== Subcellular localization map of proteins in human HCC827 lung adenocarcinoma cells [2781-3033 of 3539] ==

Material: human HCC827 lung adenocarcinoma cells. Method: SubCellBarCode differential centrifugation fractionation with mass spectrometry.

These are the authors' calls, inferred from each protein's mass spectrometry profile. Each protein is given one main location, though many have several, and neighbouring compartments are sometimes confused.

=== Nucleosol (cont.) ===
Gene name	Name	Note
RCOR1	REST corepressor 1	
RCOR3	REST corepressor 3	
REXO1	RNA exonuclease 1 homolog	
RFX1	MHC class II regulatory factor RFX1	
RFX7	DNA-binding protein RFX7	
RFXAP	Regulatory factor X-associated protein	
RMDN1	Regulator of microtubule dynamics protein 1	UniProt gives cytoplasm and cytoskeleton
RMI1	RecQ-mediated genome instability protein 1	
RNF213	E3 ubiquitin-protein ligase RNF213	UniProt gives cytoplasm and cytosol
RNF220	E3 ubiquitin-protein ligase RNF220	
RNMT	mRNA cap guanine-N(7) methyltransferase	
RP9	Retinitis pigmentosa 9 protein	
RPA1	Replication protein A 70 kDa DNA-binding subunit	
RPRD2	Regulation of nuclear pre-mRNA domain-containing protein 2	
RPS21	Small ribosomal subunit protein eS21	UniProt gives cytoplasm and cytosol
RPUSD2	Pseudouridylate synthase RPUSD2	
RSRC1	Serine/Arginine-related protein 53	
RSRC2	Arginine/serine-rich coiled-coil protein 2	
RTCB	RNA-splicing ligase RtcB homolog	
RTF1	RNA polymerase-associated protein RTF1 homolog	
RXRA	Retinoic acid receptor RXR-alpha	
RXRB	Retinoic acid receptor RXR-beta	
RYBP	RING1 and YY1-binding protein	
S100PBP	S100P-binding protein	
SCAF4	SR-related and CTD-associated factor 4	
SCAF8	SR-related and CTD-associated factor 8	
SCML2	Sex comb on midleg-like protein 2	
SCPEP1	Retinoid-inducible serine carboxypeptidase	UniProt gives secreted
SCYL3	Protein-associating with the carboxyl-terminal domain of ezrin	UniProt gives cytoplasm and Golgi
SENP6	Sentrin-specific protease 6	
SERBP1	SERPINE1 mRNA-binding protein 1	
SERPINH1	Serpin H1	UniProt gives endoplasmic reticulum
SERPINI1	Neuroserpin	UniProt gives secreted and cytoplasmic vesicle
SET	Protein SET	
SETD1A	Histone-lysine N-methyltransferase SETD1A	
SETDB1	Histone-lysine N-methyltransferase SETDB1	
SF1	Splicing factor 1	
SF3B3	Splicing factor 3B subunit 3	
SF3B5	Splicing factor 3B subunit 5	
SFMBT1	Scm-like with four MBT domains protein 1	
SFPQ	Splicing factor, proline- and glutamine-rich	
SFSWAP	Splicing factor, suppressor of white-apricot homolog	
SIL1	Nucleotide exchange factor SIL1	UniProt gives endoplasmic reticulum
SIPA1L3	Signal-induced proliferation-associated 1-like protein 3	UniProt gives apical cell membrane
SIRT1	NAD-dependent protein deacetylase sirtuin-1	
SIX4	Homeobox protein SIX4	
SIX5	Homeobox protein SIX5	
SKIL	Ski-like protein	
SKP2	S-phase kinase-associated protein 2	
SLC16A10	Monocarboxylate transporter 10	UniProt gives cell membrane and basolateral cell membrane
SLC4A1AP	Kanadaptin	
SMARCAD1	SWI/SNF-related matrix-associated actin-dependent regulator of chromatin subfamily A containing DEAD/H box 1	
SMARCC1	SWI/SNF complex subunit SMARCC1	
SMARCE1	SWI/SNF-related matrix-associated actin-dependent regulator of chromatin subfamily E member 1	
SMCHD1	Structural maintenance of chromosomes flexible hinge domain-containing protein 1	
SMPDL3A	Cyclic GMP-AMP phosphodiesterase SMPDL3A	UniProt gives secreted
SNAPC4	snRNA-activating protein complex subunit 4	
SND1	Staphylococcal nuclease domain-containing protein 1	
SNRPC	U1 small nuclear ribonucleoprotein C	
SP1	Transcription factor Sp1	
SP3	Transcription factor Sp3	
SP4	Transcription factor Sp4	
SPDL1	Protein Spindly	
SPECC1L	Cytospin-A	UniProt gives cytoplasm and cytoskeleton
SPIN1	Spindlin-1	
SPTAN1	Spectrin alpha chain, non-erythrocytic 1	UniProt gives cytoplasm and cytoskeleton
SPTBN1	Spectrin beta chain, non-erythrocytic 1	UniProt gives cytoplasm and cytoskeleton
SPTBN2	Spectrin beta chain, non-erythrocytic 2	UniProt gives cytoplasm and cytoskeleton
SREK1	Splicing regulatory glutamine/lysine-rich protein 1	
SRRM1	Serine/arginine repetitive matrix protein 1	
SRRM2	Serine/arginine repetitive matrix protein 2	
SRRT	Serrate RNA effector molecule homolog	
SRSF11	Serine/arginine-rich splicing factor 11	
SRSF2	Serine/arginine-rich splicing factor 2	
SS18	Protein SSXT	
SSBP4	Single-stranded DNA-binding protein 4	
STARD7	StAR-related lipid transfer protein 7, mitochondrial	UniProt gives mitochondrion
STK35	Serine/threonine-protein kinase 35	
SUGP1	SURP and G-patch domain-containing protein 1	
SUMF2	Inactive C-alpha-formylglycine-generating enzyme 2	UniProt gives endoplasmic reticulum
SUMO1	Small ubiquitin-related modifier 1	
SUMO3	Small ubiquitin-related modifier 3	
SUOX	Sulfite oxidase, mitochondrial	UniProt gives mitochondrion
SUPT5H	Transcription elongation factor SPT5	
TACC1	Transforming acidic coiled-coil-containing protein 1	
TADA2A	Transcriptional adapter 2-alpha	
TAF1	Transcription initiation factor TFIID subunit 1	
TAF10	Transcription initiation factor TFIID subunit 10	
TAF12	Transcription initiation factor TFIID subunit 12	
TAF2	Transcription initiation factor TFIID subunit 2	
TAF3	Transcription initiation factor TFIID subunit 3	
TAF4	Transcription initiation factor TFIID subunit 4	
TAF4B	Transcription initiation factor TFIID subunit 4B	
TAF5	Transcription initiation factor TFIID subunit 5	
TAF6	Transcription initiation factor TFIID subunit 6	
TAF8	Transcription initiation factor TFIID subunit 8	
TBX3	T-box transcription factor TBX3	
TCEA2	Transcription elongation factor A protein 2	
TCERG1	Transcription elongation regulator 1	
TCOF1	Treacle protein	
TERF2IP	Telomeric repeat-binding factor 2-interacting protein 1	
TET2	Methylcytosine dioxygenase TET2	
TFDP2	Transcription factor Dp-2	
TGIF2	Homeobox protein TGIF2	
THAP1	THAP domain-containing protein 1	
TIAL1	Nucleolysin TIAR	
TIMELESS	Protein timeless homolog	
TIMM13	Mitochondrial import inner membrane translocase subunit Tim13	UniProt gives mitochondrion
TIMM8A	Mitochondrial import inner membrane translocase subunit Tim8 A	UniProt gives mitochondrion
TIMM8B	Mitochondrial import inner membrane translocase subunit Tim8 B	UniProt gives mitochondrion
TLE1	Transducin-like enhancer protein 1	
TLK1	Serine/threonine-protein kinase tousled-like 1	
TLK2	Serine/threonine-protein kinase tousled-like 2	
TOPBP1	DNA topoisomerase 2-binding protein 1	
TOX4	TOX high mobility group box family member 4	
TP53	Cellular tumor antigen p53	
TP53BP1	TP53-binding protein 1	
TPR	Nucleoprotein TPR	
TPRN	Taperin	
TRIAP1	TP53-regulated inhibitor of apoptosis 1	UniProt gives mitochondrion
TRIM24	Transcription intermediary factor 1-alpha	
TRIM38	E3 ubiquitin-protein ligase TRIM38	UniProt gives cytoplasm
TRMT1	tRNA (guanine(26)-N(2))-dimethyltransferase	
TRMT10A	tRNA methyltransferase 10 homolog A	
TRNAU1AP	tRNA selenocysteine 1-associated protein 1	
TRPS1	Zinc finger transcription factor Trps1	
TSEN2	tRNA-splicing endonuclease subunit Sen2	
TSEN34	tRNA-splicing endonuclease subunit Sen34	
TSEN54	tRNA-splicing endonuclease subunit Sen54	
TTC19	Tetratricopeptide repeat protein 19, mitochondrial	UniProt gives mitochondrion
TUSC1	Tumor suppressor candidate gene 1 protein	
TWSG1	Twisted gastrulation protein homolog 1	UniProt gives secreted
TXNDC12	Thioredoxin domain-containing protein 12	UniProt gives endoplasmic reticulum
TXNDC5	Thioredoxin domain-containing protein 5	UniProt gives endoplasmic reticulum
U2AF1	Splicing factor U2AF 35 kDa subunit	
U2AF2	Splicing factor U2AF 65 kDa subunit	
UACA	Uveal autoantigen with coiled-coil domains and ankyrin repeats	
UBAP2L	Ubiquitin-associated protein 2-like	
UGGT1	UDP-glucose:glycoprotein glucosyltransferase 1	UniProt gives endoplasmic reticulum
UHRF2	E3 ubiquitin-protein ligase UHRF2	
UNK	RING finger protein unkempt homolog	UniProt gives cytoplasm
USP1	Ubiquitin carboxyl-terminal hydrolase 1	
USP10	Ubiquitin carboxyl-terminal hydrolase 10	
USP11	Ubiquitin carboxyl-terminal hydrolase 11	
USP28	Ubiquitin carboxyl-terminal hydrolase 28	
USP3	Ubiquitin carboxyl-terminal hydrolase 3	
USP34	Ubiquitin carboxyl-terminal hydrolase 34	
USP48	Ubiquitin carboxyl-terminal hydrolase 48	
USP7	Ubiquitin carboxyl-terminal hydrolase 7	
UTS2	Urotensin-2	UniProt gives secreted
UVSSA	UV-stimulated scaffold protein A	
VPS41	Vacuolar protein sorting-associated protein 41 homolog	UniProt gives endosome membrane and late endosome membrane
VRK1	Serine/threonine-protein kinase VRK1	
WAC	WW domain-containing adapter protein with coiled-coil	
WBP11	WW domain-binding protein 11	
WBP4	WW domain-binding protein 4	
WDHD1	WD repeat and HMG-box DNA-binding protein 1	
WDR82	WD repeat-containing protein 82	
WRNIP1	ATPase WRNIP1	
XRCC1	DNA repair protein XRCC1	
XRCC4	DNA repair protein XRCC4	
XRN1	5'-3' exoribonuclease 1	UniProt gives cytoplasm
YAF2	YY1-associated factor 2	
YEATS2	YEATS domain-containing protein 2	
YY1	Transcriptional repressor protein YY1	
YY2	Transcription factor YY2	
ZBTB14	Zinc finger and BTB domain-containing protein 14	
ZBTB43	Zinc finger and BTB domain-containing protein 43	
ZBTB5	Zinc finger and BTB domain-containing protein 5	
ZC3H15	Zinc finger CCCH domain-containing protein 15	
ZC3H7A	Zinc finger CCCH domain-containing protein 7A	
ZC3HC1	Zinc finger C3HC-type protein 1	
ZFP1	Zinc finger protein 1 homolog	
ZFYVE16	Zinc finger FYVE domain-containing protein 16	UniProt gives cytoplasm and early endosome membrane
ZFYVE9	Zinc finger FYVE domain-containing protein 9	UniProt gives cytoplasm and early endosome membrane
ZHX1	Zinc fingers and homeoboxes protein 1	
ZHX2	Zinc fingers and homeoboxes protein 2	
ZHX3	Zinc fingers and homeoboxes protein 3	
ZMIZ1	Zinc finger MIZ domain-containing protein 1	
ZMYM2	Zinc finger MYM-type protein 2	
ZMYM3	Zinc finger MYM-type protein 3	
ZMYM4	Zinc finger MYM-type protein 4	
ZNF131	Zinc finger protein 131	
ZNF143	Zinc finger protein 143	
ZNF207	BUB3-interacting and GLEBS motif-containing protein ZNF207	
ZNF217	Zinc finger protein 217	
ZNF239	Zinc finger protein 239	
ZNF3	Zinc finger protein 3	
ZNF318	Zinc finger protein 318	
ZNF410	Zinc finger protein 410	
ZNF414	Zinc finger protein 414	
ZNF451	E3 SUMO-protein ligase ZNF451	
ZNF507	Zinc finger protein 507	
ZNF516	Zinc finger protein 516	
ZNF566	Zinc finger protein 566	
ZNF579	Zinc finger protein 579	
ZNF598	E3 ubiquitin-protein ligase ZNF598	UniProt gives cytoplasm and cytosol
ZNF609	Zinc finger protein 609	
ZNF618	Zinc finger protein 618	
ZNF622	Cytoplasmic 60S subunit biogenesis factor ZNF622	
ZNF639	Zinc finger protein 639	
ZNF654	Zinc finger protein 654	
ZNF830	Zinc finger protein 830	
ZZZ3	ZZ-type zinc finger-containing protein 3	

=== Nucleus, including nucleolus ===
Gene	Description
AATF	Protein AATF
ABT1	Activator of basal transcription 1
ADAR	Double-stranded RNA-specific adenosine deaminase
AEN	Apoptosis-enhancing nuclease
AHCTF1	Protein ELYS
ARID2	AT-rich interactive domain-containing protein 2
ATAD2	ATPase family AAA domain-containing protein 2
ATAD2B	ATPase family AAA domain-containing protein 2B
ATAD5	ATPase family AAA domain-containing protein 5
BAZ1B	Tyrosine-protein kinase BAZ1B
BAZ2A	Bromodomain adjacent to zinc finger domain protein 2A
BAZ2B	Bromodomain adjacent to zinc finger domain protein 2B
BCORL1	BCL-6 corepressor-like protein 1
BIRC5	Baculoviral IAP repeat-containing protein 5
BMS1	Ribosome biogenesis protein BMS1 homolog
BRD1	Bromodomain-containing protein 1
BRD7	Bromodomain-containing protein 7
BRIX1	Ribosome biogenesis protein BRX1 homolog
C19orf47	Uncharacterized protein C19orf47
CBX8	Chromobox protein homolog 8
CCDC137	Coiled-coil domain-containing protein 137
CCDC86	Coiled-coil domain-containing protein 86
CDC40	Pre-mRNA-processing factor 17
CDCA7L	Cell division cycle-associated 7-like protein
CDCA8	Borealin
CDK2AP1	Cyclin-dependent kinase 2-associated protein 1
CEBPZ	CCAAT/enhancer-binding protein zeta
CENPC	Centromere protein C
CENPN	Centromere protein N
CENPO	Centromere protein O
CENPP	Centromere protein P
CENPQ	Centromere protein Q
CENPT	Centromere protein T
CENPV	Centromere protein V
CENPW	Centromere protein W
CHAF1A	Chromatin assembly factor 1 subunit A
CHD2	Chromodomain-helicase-DNA-binding protein 2
CHTOP	Chromatin target of PRMT1 protein
DCAF13	DDB1- and CUL4-associated factor 13
DDX10	Probable ATP-dependent RNA helicase DDX10
DDX18	ATP-dependent RNA helicase DDX18
DDX21	Nucleolar RNA helicase 2
DDX27	Probable ATP-dependent RNA helicase DDX27
DDX50	ATP-dependent RNA helicase DDX50
DDX51	ATP-dependent RNA helicase DDX51
DDX52	Probable ATP-dependent RNA helicase DDX52
DDX54	ATP-dependent RNA helicase DDX54
DDX56	Probable ATP-dependent RNA helicase DDX56
DKC1	H/ACA ribonucleoprotein complex subunit DKC1